## FAHFA 32:0

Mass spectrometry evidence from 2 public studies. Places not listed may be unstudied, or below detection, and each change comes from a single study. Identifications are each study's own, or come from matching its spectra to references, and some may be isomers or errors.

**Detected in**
- blood plasma (Homo sapiens); 1 study
- umbilical cord blood plasma (Homo sapiens); 1 study
- cord blood plasma (Homo sapiens); 1 study
- MIA PaCa-2 cells (Homo sapiens); 1 study

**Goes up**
- delivery vs first trimester — plasma of pregnant women — 2.7-fold (n=44)

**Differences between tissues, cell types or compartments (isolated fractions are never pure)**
- cord blood vs first trimester maternal plasma — Homo sapiens — 2.9-fold higher (n=44)